Chlamydomonas reinhardtii CHLRE_12g511050v5, Uncharacterized protein

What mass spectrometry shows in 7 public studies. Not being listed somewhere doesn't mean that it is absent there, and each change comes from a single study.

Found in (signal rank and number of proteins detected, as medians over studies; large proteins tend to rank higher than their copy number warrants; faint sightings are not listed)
- cultured cells; no. 1900 of 5300 (5 studies, 1400 to 3300)

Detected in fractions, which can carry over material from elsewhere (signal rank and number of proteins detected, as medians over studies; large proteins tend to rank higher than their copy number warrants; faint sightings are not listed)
- cultured cells, cilia; no. 130 of 820 (1 study)
- cilia; no. 160 of 1100 (1 study)